## Protein phosphatase 2 scaffold subunit Aalpha (PPP2R1A), Chlorocebus sabaeus

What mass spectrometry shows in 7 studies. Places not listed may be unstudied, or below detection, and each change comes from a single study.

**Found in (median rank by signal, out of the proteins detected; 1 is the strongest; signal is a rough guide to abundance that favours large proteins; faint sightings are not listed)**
• COS-7 cells  rank 180 of 7900 (1 study)
• Vero E6 cells  rank 320 of 5100 (2 studies, 200 to 440)
• Vero E6 cells (Chlorocebus sabaeus with Severe acute respiratory syndrome coronavirus 2)  rank 310 of 2900 (6 studies, 200 to 570)